Title: Citramalate synthase (Amuc_2039) in Akkermansia muciniphila [B2UP78]

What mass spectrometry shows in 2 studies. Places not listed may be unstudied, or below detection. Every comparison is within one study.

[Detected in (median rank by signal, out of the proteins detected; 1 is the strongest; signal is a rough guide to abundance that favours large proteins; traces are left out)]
cultured cells: #690 of 1500 (1 study)

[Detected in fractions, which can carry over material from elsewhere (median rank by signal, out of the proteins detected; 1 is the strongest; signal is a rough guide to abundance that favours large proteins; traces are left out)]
cultured cells, extracellular vesicles: #280 of 1200 (1 study)

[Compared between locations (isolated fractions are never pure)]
secreted fractions of Akkermansia muciniphila culture medium | extracellular vesicles vs EV-free supernatant | 5.4× higher (n=3)